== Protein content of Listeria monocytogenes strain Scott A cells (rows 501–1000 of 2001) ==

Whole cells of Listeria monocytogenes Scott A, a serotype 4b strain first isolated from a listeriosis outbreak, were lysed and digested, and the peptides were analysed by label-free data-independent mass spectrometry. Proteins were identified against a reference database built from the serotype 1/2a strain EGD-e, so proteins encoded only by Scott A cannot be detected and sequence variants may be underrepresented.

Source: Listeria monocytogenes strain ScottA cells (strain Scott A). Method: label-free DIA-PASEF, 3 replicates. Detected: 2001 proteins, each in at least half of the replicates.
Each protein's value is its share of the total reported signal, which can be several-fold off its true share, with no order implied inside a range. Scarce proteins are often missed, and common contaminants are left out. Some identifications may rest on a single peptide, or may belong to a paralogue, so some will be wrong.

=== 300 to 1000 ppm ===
* Acylphosphatase (acyP)
* Ornithine carbamoyltransferase (argF)
* Chemotaxis protein CheA (cheA)
* Cold shock-like protein CspLB (cspLB)
* 3-hydroxyacyl-[acyl-carrier-protein] dehydratase FabZ (fabZ)
* Dihydrofolate synthase/folylpolyglutamate synthase (folC)
* Cell division protein FtsX (ftsX)
* Probable glycine dehydrogenase (decarboxylating) subunit 2 (gcvPB)
* Glycine--tRNA ligase alpha subunit (glyQ)
* Glycerol-3-phosphate dehydrogenase [NAD(P)+] (gpsA)
* RNA-binding protein Hfq (hfq)
* Histidine--tRNA ligase (hisS)
* HPr kinase/phosphorylase (hprK)
* ATP-dependent protease ATPase subunit HslU (hslU)
* RNA-binding protein KhpB (khpB)
* Lmo0107 protein (lmo0107)
* Lmo0163 protein (lmo0163)
* Lmo0180 protein (lmo0180)
* Lmo0185 protein (lmo0185)
* Lipoprotein (lmo0285)
* Lmo0322 protein (lmo0322)
* Probable transcriptional regulatory protein lmo0369 (lmo0369)
* Lmo0393 protein (lmo0393)
* Lmo0483 protein (lmo0483)
* Lmo0530 protein (lmo0530)
* Lmo0663 protein (lmo0663)
* Lmo0729 protein (lmo0729)
* Lmo0785 protein (lmo0785)
* Lmo0788 protein (lmo0788)
* lipoate--protein ligase (lmo0931)
* Lmo1017 protein (lmo1017)
* UPF0223 protein lmo1058 (lmo1058)
* Nicotinate phosphoribosyltransferase (lmo1092)
* Lmo1095 protein (lmo1095)
* Lmo1231 protein (lmo1231)
* Signal peptidase I (lmo1269)
* Putative zinc metalloprotease Lmo1318 (lmo1318)
* Lmo1333 protein (lmo1333)
* Lmo1389 protein (lmo1389)
* Lmo1393 protein (lmo1393)
* Lmo1433 protein (lmo1433)
* Ribosomal processing cysteine protease Prp (lmo1541)
* dUTP diphosphatase (lmo1691)
* Lmo1757 protein (lmo1757)
* Lmo1763 protein (lmo1763)
* Lmo1851 protein (lmo1851)
* Lmo1903 protein (lmo1903)
* Lmo1919 protein (lmo1919)
* Lmo2002 protein (lmo2002)
* Lmo2005 protein (lmo2005)
* Lmo2021 protein (lmo2021)
* Lmo2053 protein (lmo2053)
* Lmo2073 protein (lmo2073)
* Lmo2111 protein (lmo2111)
* Lmo2114 protein (lmo2114)
* Aldoketomutase (lmo2168)
* Lmo2195 protein (lmo2195)
* UPF0342 protein lmo2223 (lmo2223)
* Lmo2256 protein (lmo2256)
* cysteine desulfurase (lmo2413)
* Lmo2569 protein (lmo2569)
* Lmo2707 protein (lmo2707)
* Lmo2720 protein (lmo2720)
* Lmo2767 protein (lmo2767)
* Lmo2817 protein (lmo2817)
* Probable septum site-determining protein MinC (minC)
* Cell shape-determining protein MreC (mreC)
* 5'-methylthioadenosine/S-adenosylhomocysteine nucleosidase (mtnN)
* NAD kinase 2 (nadK2)
* Nucleoside diphosphate kinase (ndk)
* Peptide chain release factor 3 (prfC)
* Phosphoribosylamine--glycine ligase (purD)
* S-adenosylmethionine:tRNA ribosyltransferase-isomerase (queA)
* GTP pyrophosphokinase (relA)
* RQC P-site tRNA stabilizing factor (rqcP)
* RsbR protein (RsbR)
* Ribosomal silencing factor RsfS (rsfS)
* SsrA-binding protein (smpB)
* Single-stranded DNA-binding protein 1 (ssb1)
* Probable transaldolase 2 (tal2)
* Threonine--tRNA ligase (thrS)
* tRNA N6-adenosine threonylcarbamoyltransferase (tsaD)
* Exodeoxyribonuclease 7 large subunit (xseA)

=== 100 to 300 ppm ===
* Acetyl-coenzyme A carboxylase carboxyl transferase subunit alpha (accA)
* Holo-[acyl-carrier-protein] synthase (acpS)
* ATP-dependent helicase/deoxyribonuclease subunit B (addB)
* AlsS protein (alsS)
* Adenine phosphoribosyltransferase (apt)
* Arginine repressor (argR)
* 3-dehydroquinate synthase (aroB)
* 3-dehydroquinate dehydratase (aroD)
* ArpJ protein (arpJ)
* ATP synthase subunit c (atpE)
* FMN-dependent NADH:quinone oxidoreductase 1 (azoR1)
* Probable butyrate kinase (buk)
* Carbamoyl phosphate synthase large chain (carB)
* CbiF protein (cbiF)
* CbiK protein (cbiK)
* Putative competence-damage inducible protein (cinA)
* ATP-dependent protease (clpE)
* NAD-dependent protein deacetylase (cobB)
* CspD protein (cspD)
* Cold shock-like protein CspLA (cspLA)
* PF03932 family protein CutC (cutC)
* CydA protein (cydA)
* CydC protein (cydC)
* CydD protein (cydD)
* Diaminopimelate epimerase (dapF)
* D-alanine--D-alanine ligase (ddl)
* Peptide deformylase (def)
* 3'-5' exonuclease DinG (dinG)
* Cell division protein DivIB (divIB)
* Teichoic acid D-alanyltransferase (dltB)
* Protein DltD (dltD)
* Chromosomal replication initiator protein DnaA (dnaA)
* Chromosome replication initiation / membrane attachment protein DnaB (dnaB)
* DNA primase (dnaG)
* Primosome component (Helicase loader) DnaI (dnaI)
* DNA-directed DNA polymerase (dnaX)
* 1-deoxy-D-xylulose 5-phosphate reductoisomerase (dxr)
* Energy-coupling factor transporter ATP-binding protein EcfA1 (ecfA1)
* Energy-coupling factor transporter ATP-binding protein EcfA2 (ecfA2)
* Probable GTP-binding protein EngB (engB)
* Transcription factor FapR (fapR)
* Methionyl-tRNA formyltransferase (fmt)
* DHA Aldolase (fsa_like)
* DNA translocase FtsK (ftsK)
* Fumarate hydratase class II (fumC)
* Probable glycine dehydrogenase (decarboxylating) subunit 1 (gcvPA)
* Aminomethyltransferase (gcvT)
* GlnR protein (glnR)
* Guanylate kinase (gmk)
* Glutathione biosynthesis bifunctional protein GshAB (gshAB)
* Porphobilinogen deaminase (hemC)
* Uroporphyrinogen decarboxylase (hemE)
* Heat-inducible transcription repressor HrcA (hrcA)
* Probable endopeptidase p60 (iap)
* RNA-binding protein KhpA (khpA)
* LexA repressor (lexA)
* Antigen A (lmaA)
* Spermidine N(1)-acetyltransferase (lmo0009)
* phosphomevalonate kinase (lmo0012)
* Lmo0020 protein (lmo0020)
* Cyclic-di-AMP phosphodiesterase (lmo0052)
* Lmo0083 protein (lmo0083)
* Lmo0106 protein (lmo0106)
* Lmo0120 protein (lmo0120)
* Cell wall protein Lmo0130 (lmo0130)
* Lmo0137 protein (lmo0137)
* Lmo0147 protein (lmo0147)
* Lmo0153 protein (lmo0153)
* Lmo0158 protein (lmo0158)
* Lmo0162 protein (lmo0162)
* Lmo0168 protein (lmo0168)
* Lmo0179 protein (lmo0179)
* Lmo0193 protein (lmo0193)
* ABC transporter, ATP-binding protein (lmo0194)
* UPF0145 protein lmo0208 (lmo0208)
* Uncharacterized PIN and TRAM-domain containing protein Lmo0234 (lmo0234)
* Probable succinyl-diaminopimelate desuccinylase (lmo0265)
* Lmo0266 protein (lmo0266)
* Lmo0268 protein (lmo0268)
* Lmo0276 protein (lmo0276)
* Lmo0277 protein (lmo0277)
* Lmo0281 protein (lmo0281)
* Lmo0282 protein (lmo0282)
* Lmo0314 protein (lmo0314)
* Transketolase (lmo0342)
* Lmo0345 protein (lmo0345)
* phosphoenolpyruvate--glycerone phosphotransferase (lmo0348)
* Lmo0352 protein (lmo0352)
* Protein YjdM (lmo0370)
* Lmo0372 protein (lmo0372)
* Lmo0377 protein (lmo0377)
* Lmo0387 protein (lmo0387)
* Lmo0391 protein (lmo0391)
* Lmo0401 protein (lmo0401)
* Lmo0406 protein (lmo0406)
* Lmo0427 protein (lmo0427)
* Uncharacterized oxidoreductase Lmo0432 (lmo0432)
* Lmo0436 protein (lmo0436)
* Lmo0494 protein (lmo0494)
* Lmo0535 protein (lmo0535)
* Lmo0553 protein (lmo0553)
* Lmo0575 protein (lmo0575)
* Lmo0579 protein (lmo0579)
* Lmo0581 protein (lmo0581)
* Lmo0584 protein (lmo0584)
* Lmo0592 protein (lmo0592)
* Lmo0593 protein (lmo0593)
* Lmo0600 protein (lmo0600)
* Lmo0607 protein (lmo0607)
* Lmo0614 protein (lmo0614)
* Lmo0619 protein (lmo0619)
* Lmo0633 protein (lmo0633)
* Lmo0644 protein (lmo0644)
* Lmo0654 protein (lmo0654)
* Lmo0685 protein (lmo0685)
* Lmo0689 protein (lmo0689)
* Flagellar hook protein FlgE (lmo0697)
* Flagellar motor switch protein FliM (lmo0699)
* Flagellar hook-associated protein 2 (lmo0707)
* Lmo0719 protein (lmo0719)
* Lmo0773 protein (lmo0773)
* Lmo0781 protein (lmo0781)
* Lmo0787 protein (lmo0787)
* Probable nitronate monooxygenase (lmo0814)
* P-type Ca(2+) transporter (lmo0818)
* 3-hydroxy-3-methylglutaryl coenzyme A reductase (lmo0825)
* Calcium-transporting ATPase lmo0841 (lmo0841)
* Lmo0844 protein (lmo0844)
* Lmo0845 protein (lmo0845)
* Lmo0846 protein (lmo0846)
* Lmo0847 protein (lmo0847)
* Lmo0859 protein (lmo0859)
* Lmo0871 protein (lmo0871)
* Coproporphyrinogen III oxidase (lmo0884)
* Lmo0887 protein (lmo0887)
* Lmo0900 protein (lmo0900)
* Lmo0902 protein (lmo0902)
* Lmo0903 protein (lmo0903)
* Glutathione reductase (lmo0906)
* Lmo0912 protein (lmo0912)
* Lmo0923 protein (lmo0923)
* Putative membrane protein (lmo0925)
* Lmo0926 protein (lmo0926)
* Lmo0927 protein (lmo0927)
* Lmo0930 protein (lmo0930)
* protein-tyrosine-phosphatase (lmo0938)
* Lmo0942 protein (lmo0942)
* Lmo0950 protein (lmo0950)
* Lmo0976 protein (lmo0976)
* Glutathione peroxidase (lmo0983)
* Lmo1001 protein (lmo1001)
* Aminotransferase (lmo1006)
* Lmo1009 protein (lmo1009)
* N-acetyldiaminopimelate deacetylase (lmo1012)
* Lmo1013 protein (lmo1013)
* Lmo1022 protein (lmo1022)
* Lmo1023 protein (lmo1023)
* Lmo1030 protein (lmo1030)
* Lmo1032 protein (lmo1032)
* Lmo1059 protein (lmo1059)
* UPF0637 protein lmo1065 (lmo1065)
* inositol-phosphate phosphatase (lmo1066)
* Lmo1073 protein (lmo1073)
* Lmo1091 protein (lmo1091)
* Lmo1140 protein (lmo1140)
* Lmo1142 protein (lmo1142)
* Lmo1143 protein (lmo1143)
* Lmo1152 protein (lmo1152)
* Lmo1159 protein (lmo1159)
* Lmo1165 protein (lmo1165)
* Lmo1180 protein (lmo1180)
* Lmo1193 protein (lmo1193)
* Corrinoid adenosyltransferase (lmo1209)
* Lmo1226 protein (lmo1226)
* Cell division protein ZapA (lmo1229)
* Aspartokinase (lmo1235)
* Lmo1241 protein (lmo1241)
* Lmo1243 protein (lmo1243)
* Lmo1250 protein (lmo1250)
* Trehalose operon repressor (lmo1253)
* Lmo1261 protein (lmo1261)
* Ribosome biogenesis GTPase A (lmo1272)
* Lmo1281 protein (lmo1281)
* Lmo1285 protein (lmo1285)
* Lmo1292 protein (lmo1292)
* UPF0291 protein lmo1304 (lmo1304)
* UPF0154 protein lmo1306 (lmo1306)
* Lmo1308 protein (lmo1308)
* Lmo1334 protein (lmo1334)
* Lmo1338 protein (lmo1338)
* Dihydrolipoyl dehydrogenase (lmo1371)
* Lmo1408 protein (lmo1408)
* Quaternary amine transport ATP-binding protein (lmo1421)
* Lmo1438 protein (lmo1438)
* GTP cyclohydrolase 1 type 2 homolog (lmo1452)
* Putative pyruvate, phosphate dikinase regulatory protein 1 (lmo1457)
* Lmo1466 protein (lmo1466)
* DNA polymerase III subunit delta (lmo1481)
* Lmo1492 protein (lmo1492)
* Lmo1495 protein (lmo1495)
* Replication-associated recombination protein A (lmo1514)
* Lmo1515 protein (lmo1515)
* Lmo1521 protein (lmo1521)
* Lmo1526 protein (lmo1526)
* Probable transcriptional regulatory protein lmo1535 (lmo1535)
* Lmo1539 protein (lmo1539)
* Lmo1543 protein (lmo1543)
* Uroporphyrinogen-III synthase (lmo1555)
* Lmo1575 protein (lmo1575)
* Lmo1576 protein (lmo1576)
* Lmo1604 protein (lmo1604)
* Lmo1612 protein (lmo1612)
* Lmo1616 protein (lmo1616)
* Lmo1621 protein (lmo1621)
* Lmo1636 protein (lmo1636)
* Lmo1642 protein (lmo1642)
* Lmo1644 protein (lmo1644)
* Lmo1649 protein (lmo1649)
* L-lactate dehydrogenase (lmo1667)
* Nucleoside triphosphate/diphosphate phosphatase (lmo1687)
* Lmo1688 protein (lmo1688)
* Lmo1694 protein (lmo1694)
* Uncharacterized RNA methyltransferase lmo1703 (lmo1703)
* Aminoglycoside N(3)-acetyltransferase (lmo1708)
* Lmo1721 protein (lmo1721)
* Lmo1730 protein (lmo1730)
* Lmo1740 protein (lmo1740)
* Lmo1743 protein (lmo1743)
* Lmo1744 protein (lmo1744)
* Lmo1745 protein (lmo1745)
* Lmo1747 protein (lmo1747)
* Lmo1782 protein (lmo1782)
* Lmo1791 protein (lmo1791)
* UPF0122 protein lmo1802 (lmo1802)
* L-serine dehydratase (lmo1812)
* 16S rRNA (cytosine(967)-C(5))-methyltransferase (lmo1822)
* Lmo1828 protein (lmo1828)
* Pseudouridine synthase (lmo1843)
* Lmo1854 protein (lmo1854)
* Lmo1862 protein (lmo1862)
* Lmo1868 protein (lmo1868)
* Lmo1872 protein (lmo1872)
* Metal-dependent carboxypeptidase (lmo1886)
* Lmo1887 protein (lmo1887)
* Lmo1908 protein (lmo1908)
* UPF0302 protein lmo1921 (lmo1921)
* Lmo1922 protein (lmo1922)
* Pseudouridine synthase (lmo1949)
* Lmo1979 protein (lmo1979)
* Lmo1994 protein (lmo1994)
* Fructosamine deglycase (lmo1998)
* Lmo1999 protein (lmo1999)
* Lmo2003 protein (lmo2003)
* Lmo2004 protein (lmo2004)
* Lmo2013 protein (lmo2013)
* Lmo2048 protein (lmo2048)
* endopeptidase La (lmo2051)
* UPF0298 protein lmo2054 (lmo2054)
* choloylglycine hydrolase (lmo2067)
* Lmo2097 protein (lmo2097)
* Lmo2123 protein (lmo2123)
* Lmo2128 protein (lmo2128)
* Lmo2149 protein (lmo2149)
* Lmo2151 protein (lmo2151)
* Lmo2159 protein (lmo2159)
* Lmo2160 protein (lmo2160)
* Lmo2161 protein (lmo2161)
* Lmo2163 protein (lmo2163)
* Lmo2166 protein (lmo2166)
* Lmo2208 protein (lmo2208)
* Lmo2209 protein (lmo2209)
* UPF0754 membrane protein lmo2224 (lmo2224)
* Lmo2229 protein (lmo2229)
* Lmo2247 protein (lmo2247)
* Aminotransferase (lmo2252)
* Lmo2253 protein (lmo2253)
* Lmo2259 protein (lmo2259)
* Portein gp28 (lmo2275)
* Lmo2296 protein (lmo2296)
* Putative scaffolding protein (lmo2297)
* Lmo2337 protein (lmo2337)
* Lmo2341 protein (lmo2341)
* Pseudouridine synthase (lmo2342)
* Lmo2354 protein (lmo2354)
* Lmo2358 protein (lmo2358)
* Lmo2369 protein (lmo2369)
* Aspartokinase (lmo2374)
* Probable membrane transporter protein (lmo2404)
* Lmo2412 protein (lmo2412)
* histidine kinase (lmo2421)
* Lmo2422 protein (lmo2422)
* Lmo2438 protein (lmo2438)
* Lmo2446 protein (lmo2446)
* Lmo2450 protein (lmo2450)
* Lmo2452 protein (lmo2452)
* Lmo2462 protein (lmo2462)
* Lmo2466 protein (lmo2466)
* Nucleotide-binding protein lmo2474 (lmo2474)
* Aldose 1-epimerase (lmo2476)
* Lmo2491 protein (lmo2491)
* DegV domain-containing protein lmo2514 (lmo2514)
* UDP-N-acetylglucosamine 2-epimerase (non-hydrolyzing) (lmo2537)
* Lmo2557 protein (lmo2557)
* Zinc-type alcohol dehydrogenase-like protein (lmo2573)
* Heme response regulator HssR (lmo2583)
* Lmo2585 protein (lmo2585)
* Iron-sulfur cluster carrier protein (lmo2590)
* Lmo2592 protein (lmo2592)
* FAD:protein FMN transferase (lmo2636)
* Lmo2658 protein (lmo2658)
* Lmo2663 protein (lmo2663)
* Lmo2664 protein (lmo2664)
* Lmo2665 protein (lmo2665)
* Lmo2666 protein (lmo2666)
* Lmo2673 protein (lmo2673)
* Lmo2674 protein (lmo2674)
* Lmo2678 protein (lmo2678)
* Permease IIC component (lmo2684)
* Peptidoglycan hydrolase (lmo2691)
* Lmo2692 protein (lmo2692)
* phosphoenolpyruvate--glycerone phosphotransferase (lmo2696)
* phosphoenolpyruvate--glycerone phosphotransferase (lmo2697)
* Lmo2700 protein (lmo2700)
* Lmo2701 protein (lmo2701)
* Lmo2705 protein (lmo2705)
* Lmo2709 protein (lmo2709)
* Lmo2710 protein (lmo2710)
* Secreted protein with 1 GW repeat (lmo2713)
* Lmo2728 protein (lmo2728)
* Lmo2742 protein (lmo2742)
* Lmo2746 protein (lmo2746)
* Lmo2752 protein (lmo2752)
* Lmo2755 protein (lmo2755)
* Lmo2761 protein (lmo2761)
* Permease IIC component (lmo2763)
* Lmo2766 protein (lmo2766)
* Lmo2775 protein (lmo2775)
* PTS system mannitol-specific EIICB component (lmo2799)
* Diaminopimelate decarboxylase (lysA)
* 2-succinyl-5-enolpyruvyl-6-hydroxy-3-cyclohexene-1-carboxylate synthase (menD)
* Demethylmenaquinone methyltransferase (menG)
* 5-methyltetrahydropteroyltriglutamate--homocysteine methyltransferase (metE)
* Transcription-repair-coupling factor (mfd)
* Methylglyoxal synthase (mgsA)
* HTH-type transcriptional regulator MntR (mntR)
* GTP 3',8-cyclase (moaA)
* Cyclic pyranopterin monophosphate synthase (moaC)
* Motility gene repressor MogR (mogR)
* MotB protein (motB)
* Phospho-N-acetylmuramoyl-pentapeptide-transferase (mraY)
* Mini-ribonuclease 3 (mrnC)
* Peptide methionine sulfoxide reductase MsrA (msrA)
* Peptide methionine sulfoxide reductase MsrB (msrB)
* UDP-N-acetylglucosamine 1-carboxyvinyltransferase 2 (murA2)
* UDP-N-acetylenolpyruvoylglucosamine reductase (murB)
* UDP-N-acetylglucosamine--N-acetylmuramyl-(pentapeptide) pyrophosphoryl-undecaprenol N-acetylglucosamine transferase (murG)
* Glutamate racemase (murI)
* Formamidopyrimidine-DNA glycosylase (mutM)
* DNA mismatch repair protein MutS (mutS)
* Endonuclease MutS2 (mutS2)
* NAD kinase 1 (nadK1)
* Probable endonuclease 4 (nfo)
* NifJ protein (nifJ)
* Nucleoid occlusion protein (noc)
* Transcriptional repressor NrdR (nrdR)
* GTPase Obg (obg)
* OpuCC protein (opuCC)
* Pantothenate synthetase (panC)
* PbpB protein (pbpB)
* Aminopeptidase C (pepC)
* Prephenate dehydratase (pheA)
* Glycerol-3-phosphate acyltransferase (plsY)
* DNA polymerase I (polA)
* Peptide chain release factor 1 (prfA)
* Pyrroline-5-carboxylate reductase (proC)
* Peptidyl-tRNA hydrolase (pth)
* Phosphoribosylaminoimidazole-succinocarboxamide synthase (purC)
* Amidophosphoribosyltransferase (purF)
* Bifunctional purine biosynthesis protein PurH (purH)
* Phosphoribosylformylglycinamidine cyclo-ligase (purM)
* Phosphoribosylformylglycinamidine synthase subunit PurQ (purQ)
* Orotate phosphoribosyltransferase (pyrE)
* Bifunctional protein PyrR (pyrR)
* Quinol oxidase subunit 2 (qoxA)
* Quinol oxidase subunit 3 (qoxC)
* histidine kinase (resE)
* Redox-sensing transcriptional repressor Rex (rex)
* Transcription termination factor Rho (rho)
* Ribosome maturation factor RimM (rimM)
* Ribosome maturation factor RimP (rimP)
* Probable dual-specificity RNA methyltransferase RlmN (rlmN)
* Ribonuclease HIII (rnhC)
* Ribonuclease Z (rnz)
* Probable DNA-directed RNA polymerase subunit delta (rpoE)
* Small ribosomal subunit protein uS14B (rpsZ)
* RsbU protein (rsbU)
* Indirect negative regulation of sigma B dependant gene expression (Serine phosphatase) (rsbX)
* Ribosomal RNA small subunit methyltransferase A (rsmA)
* Ribosomal RNA small subunit methyltransferase H (rsmH)
* Protein translocase subunit SecA 2 (secA2)
* Phosphoserine aminotransferase (serC)
* RNA polymerase sigma factor (sigB)
* Chromosome partition protein Smc (smc)
* Sortase A (srtA)
* Serine/threonine phosphatase stp (stp)
* Dihydropteroate synthase (sul)
* TagB protein (tagB)
* Ribulose-5-phosphate reductase (tarJ)
* Thymidine kinase (tdk)
* Queuine tRNA-ribosyltransferase (tgt)
* tRNA (guanine-N(7)-)-methyltransferase (trmB)
* Tryptophan synthase alpha chain (trpA)
* UvrABC system protein C (uvrC)
* Tyrosine recombinase XerD (xerD)
* Xanthine phosphoribosyltransferase (xpt)
* 3'-5' exoribonuclease YhaM (yhaM)
* Membrane protein insertase YidC 1 (yidC1)